== Poly [ADP-ribose] polymerase 2 (PARP2), Arabidopsis thaliana ==

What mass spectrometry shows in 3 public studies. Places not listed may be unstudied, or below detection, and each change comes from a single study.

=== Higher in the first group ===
  ciaf1-1 mutant vs wild type Col-0 [leaves of mature rosette of Arabidopsis thaliana]: 1.8-fold (n=2)
  10 mM KNO3 vs 1 mM KNO3, in anac mutant [roots of 11-day-old Arabidopsis thaliana seedlings]: 3.3-fold (n=3)

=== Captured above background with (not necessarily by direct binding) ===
  histone H2B-TurboID pull-down vs nuclear TurboID-YFP control [biotin-labelled streptavidin pull-downs from transgenic Arabidopsis thaliana seedlings expressing nuclear TurboID-YFP]: 7-fold (n=3)